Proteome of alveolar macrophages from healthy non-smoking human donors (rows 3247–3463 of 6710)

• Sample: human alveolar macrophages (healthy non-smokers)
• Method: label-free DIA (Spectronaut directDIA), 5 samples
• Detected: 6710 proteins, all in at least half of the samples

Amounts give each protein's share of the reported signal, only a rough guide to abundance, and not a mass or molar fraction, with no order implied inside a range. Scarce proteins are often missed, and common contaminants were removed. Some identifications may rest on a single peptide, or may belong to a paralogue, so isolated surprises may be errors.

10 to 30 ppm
• ABRAXAS2, BRISC complex subunit Abraxas 2
• ADCY7, Adenylate cyclase type 7
• AGPAT1, 1-acyl-sn-glycerol-3-phosphate acyltransferase alpha
• AGPAT5, 1-acyl-sn-glycerol-3-phosphate acyltransferase epsilon
• AHCTF1, Protein ELYS
• ALAS1, 5-aminolevulinate synthase, non-specific, mitochondrial
• AMFR, E3 ubiquitin-protein ligase AMFR
• ANAPC2, Anaphase-promoting complex subunit 2
• ANKHD1, Ankyrin repeat and KH domain-containing protein 1
• ANP32E, Acidic leucine-rich nuclear phosphoprotein 32 family member E
• APOBEC3C, DNA dC->dU-editing enzyme APOBEC-3C
• APPL2, DCC-interacting protein 13-beta
• ARAF, Serine/threonine-protein kinase A-Raf
• ARF5, ADP-ribosylation factor 5
• ARFGAP1, ADP-ribosylation factor GTPase-activating protein 1
• ARHGAP9, Rho GTPase-activating protein 9
• ARHGEF18, Rho guanine nucleotide exchange factor 18
• ATP2A3, Sarcoplasmic/endoplasmic reticulum calcium ATPase 3
• ATP6V0A2, V-type proton ATPase 116 kDa subunit a 2
• BABAM2, BRISC and BRCA1-A complex member 2
• BAG5, BAG family molecular chaperone regulator 5
• BDH2, Dehydrogenase/reductase SDR family member 6
• C9, Complement component C9
• CASP7, Caspase-7
• CDC73, Parafibromin
• CHUK, Inhibitor of nuclear factor kappa-B kinase subunit alpha
• COG7, Conserved oligomeric Golgi complex subunit 7
• COX7B, Cytochrome c oxidase subunit 7B, mitochondrial
• COX7C, Cytochrome c oxidase subunit 7C, mitochondrial
• CP, Ceruloplasmin
• CPNE2, Copine-2
• CPQ, Carboxypeptidase Q
• CREB1, Cyclic AMP-responsive element-binding protein 1
• CSTF1, Cleavage stimulation factor subunit 1
• CSTF2, Cleavage stimulation factor subunit 2
• CTSG, Cathepsin G
• CYTH1, Cytohesin-1
• DGAT1, Diacylglycerol O-acyltransferase 1
• DIS3, Exosome complex exonuclease RRP44
• DNAJA4, DnaJ homolog subfamily A member 4
• DOCK1, Dedicator of cytokinesis protein 1
• DPY19L1, Protein C-mannosyl-transferase DPY19L1
• DRAP1, Dr1-associated corepressor
• EBNA1BP2, Probable rRNA-processing protein EBP2
• EFR3A, Protein EFR3 homolog A
• EGFR, Epidermal growth factor receptor
• ELOVL1, Very long chain fatty acid elongase 1
• ELP1, Elongator complex protein 1
• ENG, Endoglin
• ENSA, Alpha-endosulfine
• EP400, E1A-binding protein p400
• EXOSC10, Exosome complex component 10
• EXOSC2, Exosome complex component RRP4
• FCSK, L-fucose kinase
• FIBP, Acidic fibroblast growth factor intracellular-binding protein
• FRYL, Protein furry homolog-like
• FYB1, FYN-binding protein 1
• GADD45GIP1, Large ribosomal subunit protein mL64
• GCSH, Glycine cleavage system H protein, mitochondrial
• GIGYF2, GRB10-interacting GYF protein 2
• GLCE, D-glucuronyl C5-epimerase
• GLIPR1, Glioma pathogenesis-related protein 1
• GNL1, Guanine nucleotide-binding protein-like 1
• GOPC, Golgi-associated PDZ and coiled-coil motif-containing protein
• GPRIN3, G protein-regulated inducer of neurite outgrowth 3
• GRK6, G protein-coupled receptor kinase 6
• HACD4, Very-long-chain (3R)-3-hydroxyacyl-CoA dehydratase 4
• HDAC5, Histone deacetylase 5
• HPS3, BLOC-2 complex member HPS3
• HS2ST1, Heparan sulfate 2-O-sulfotransferase 1
• IKBKG, NF-kappa-B essential modulator
• ITM2B, Integral membrane protein 2B
• IVNS1ABP, Influenza virus NS1A-binding protein
• JAML, Junctional adhesion molecule-like
• KIF1B, Kinesin-like protein KIF1B
• LANCL2, LanC-like protein 2
• LARP7, La-related protein 7
• LGMN, Legumain
• LHPP, Phospholysine phosphohistidine inorganic pyrophosphate phosphatase
• LIMK1, LIM domain kinase 1
• LRCH1, Leucine-rich repeat and calponin homology domain-containing protein 1
• LUC7L, Putative RNA-binding protein Luc7-like 1
• LUC7L3, Luc7-like protein 3
• LYPLA2, Acyl-protein thioesterase 2
• LYST, Lysosomal-trafficking regulator
• MCOLN1, Mucolipin-1
• MGAT2, Alpha-1,6-mannosyl-glycoprotein 2-beta-N-acetylglucosaminyltransferase
• MMGT1, ER membrane protein complex subunit 5
• MMP14, Matrix metalloproteinase-14
• MOB3A, MOB kinase activator 3A
• MON2, Protein MON2 homolog
• MORC3, MORC family CW-type zinc finger protein 3
• MRPL14, Large ribosomal subunit protein uL14m
• MRPL16, Large ribosomal subunit protein uL16m
• MRPL22, Large ribosomal subunit protein uL22m
• MRPL50, Large ribosomal subunit protein mL50
• MRPS11, Small ribosomal subunit protein uS11m
• MRPS17, Small ribosomal subunit protein uS17m
• MRTO4, mRNA turnover protein 4 homolog
• MT-ND1, NADH-ubiquinone oxidoreductase chain 1
• MTIF3, Translation initiation factor IF-3, mitochondrial
• NASP, Nuclear autoantigenic sperm protein
• NDRG3, Protein NDRG3
• NDUFAF1, Complex I intermediate-associated protein 30, mitochondrial
• NDUFAF7, Protein arginine methyltransferase NDUFAF7, mitochondrial
• NOSIP, Nitric oxide synthase-interacting protein
• NUBP1, Cytosolic Fe-S cluster assembly factor NUBP1
• NUDT2, Bis(5'-nucleosyl)-tetraphosphatase [asymmetrical]
• OXSM, 3-oxoacyl-[acyl-carrier-protein] synthase, mitochondrial
• P3H1, Prolyl 3-hydroxylase 1
• PARN, Poly(A)-specific ribonuclease PARN
• PES1, Pescadillo homolog
• PFKFB2, 6-phosphofructo-2-kinase/fructose-2,6-bisphosphatase 2
• PIGO, GPI ethanolamine phosphate transferase 3, catalytic subunit
• PIH1D1, PIH1 domain-containing protein 1
• PPIE, Peptidyl-prolyl cis-trans isomerase E
• PPIL1, Peptidyl-prolyl cis-trans isomerase-like 1
• PPP2R5C, Serine/threonine-protein phosphatase 2A 56 kDa regulatory subunit gamma isoform
• PPP4R3A, Serine/threonine-protein phosphatase 4 regulatory subunit 3A
• PRKAB1, 5'-AMP-activated protein kinase subunit beta-1
• PSMB6, Proteasome subunit beta type-6
• PSMF1, Proteasome inhibitor PI31 subunit
• QPCTL, Glutaminyl-peptide cyclotransferase-like protein
• RABEP1, Rab GTPase-binding effector protein 1
• RALA, Ras-related protein Ral-A
• RAP2C, Ras-related protein Rap-2c
• RASAL2, Ras GTPase-activating protein nGAP
• RASGRP2, RAS guanyl-releasing protein 2
• RBM28, RNA-binding protein 28
• RDH13, Retinol dehydrogenase 13
• REPS1, RalBP1-associated Eps domain-containing protein 1
• RETREG2, Reticulophagy regulator 2
• REXO2, Oligoribonuclease, mitochondrial
• RIDA, 2-iminobutanoate/2-iminopropanoate deaminase
• RIN3, Ras and Rab interactor 3
• RNASE3, Eosinophil cationic protein
• RNF149, E3 ubiquitin-protein ligase RNF149
• RPIA, Ribose-5-phosphate isomerase
• RPL39/RPL39P5, Large ribosomal subunit protein eL39
• SAMD9, Sterile alpha motif domain-containing protein 9
• SCAMP4, Secretory carrier-associated membrane protein 4
• SDSL, Serine dehydratase-like
• SEPTIN10, Septin-10
• SGK3, Serine/threonine-protein kinase Sgk3
• SH3PXD2B, SH3 and PX domain-containing protein 2B
• SHMT1, Serine hydroxymethyltransferase, cytosolic
• SIN3A, Paired amphipathic helix protein Sin3a
• SLC1A5, Neutral amino acid transporter B(0)
• SLC30A9, Proton-coupled zinc antiporter SLC30A9, mitochondrial
• SLC33A1, Acetyl-coenzyme A transporter 1
• SMARCB1, SWI/SNF-related matrix-associated actin-dependent regulator of chromatin subfamily B member 1
• SPI1, Transcription factor PU.1
• SRP19, Signal recognition particle 19 kDa protein
• STRIP1, Striatin-interacting protein 1
• SUOX, Sulfite oxidase, mitochondrial
• TBCD, Tubulin-specific chaperone D
• TBL3, Transducin beta-like protein 3
• TCEA1, Transcription elongation factor A protein 1
• TGFBRAP1, Transforming growth factor-beta receptor-associated protein 1
• THYN1, Thymocyte nuclear protein 1
• TIAL1, Nucleolysin TIAR
• TMBIM6, Bax inhibitor 1
• TMEM175, Endosomal/lysosomal proton channel TMEM175
• TMEM179B, Transmembrane protein 179B
• TMEM38B, Trimeric intracellular cation channel type B
• TMEM9B, Transmembrane protein 9B
• TOMM7, Mitochondrial import receptor subunit TOM7 homolog
• TRIP6, Thyroid receptor-interacting protein 6
• TRMT1L, tRNA (guanine(27)-N(2))-dimethyltransferase
• TSPAN14, Tetraspanin-14
• UBA3, NEDD8-activating enzyme E1 catalytic subunit
• UBE2D3/UBE2D2, Ubiquitin-conjugating enzyme E2 D3
• UBE2G2, Ubiquitin-conjugating enzyme E2 G2
• UBE3C, Ubiquitin-protein ligase E3C
• UCHL3, Ubiquitin carboxyl-terminal hydrolase isozyme L3
• UNC80, Protein unc-80 homolog
• UNG, Uracil-DNA glycosylase
• UQCC2, Ubiquinol-cytochrome c reductase complex assembly factor 2
• USP10, Ubiquitin carboxyl-terminal hydrolase 10
• USP8, Ubiquitin carboxyl-terminal hydrolase 8
• VARS2, Valine--tRNA ligase, mitochondrial
• VTI1A, Vesicle transport through interaction with t-SNAREs homolog 1A
• WASHC3, WASH complex subunit 3
• WBP2, WW domain-binding protein 2
• XPNPEP3, Xaa-Pro aminopeptidase 3
• XPOT, Exportin-T

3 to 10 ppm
• AAAS, Aladin
• ARHGAP31, Rho GTPase-activating protein 31
• ARID1A, AT-rich interactive domain-containing protein 1A
• AZGP1, Zinc-alpha-2-glycoprotein
• CETN2, Centrin-2
• CHST14, Carbohydrate sulfotransferase 14
• CRLF3, Cytokine receptor-like factor 3
• CSNK1D, Casein kinase I isoform delta
• GID8, Glucose-induced degradation protein 8 homolog
• GPR89A/GPR89B, Golgi pH regulator A
• KIDINS220, Kinase D-interacting substrate of 220 kDa
• LST1, Leukocyte-specific transcript 1 protein
• MAP2K2, Dual specificity mitogen-activated protein kinase kinase 2
• MARCKS, Myristoylated alanine-rich C-kinase substrate
• MRPL2, Large ribosomal subunit protein uL2m
• MRPS18A, Large ribosomal subunit protein mL66
• NECAP1, Adaptin ear-binding coat-associated protein 1
• NEK7, Serine/threonine-protein kinase Nek7
• NELFB, Negative elongation factor B
• PFDN1, Prefoldin subunit 1
• PHYH, Phytanoyl-CoA dioxygenase, peroxisomal
• PQBP1, Polyglutamine-binding protein 1
• RAB2B, Ras-related protein Rab-2B
• RPL36AL, Ribosomal protein eL42-like
• SH3TC1, SH3 domain and tetratricopeptide repeat-containing protein 1
• SLC2A6, Solute carrier family 2, facilitated glucose transporter member 6
• TBC1D23, TBC1 domain family member 23
• TMF1, TATA element modulatory factor
• UEVLD, Ubiquitin-conjugating enzyme E2 variant 3
• WNK1, Serine/threonine-protein kinase WNK1
• ZC3H4, Zinc finger CCCH domain-containing protein 4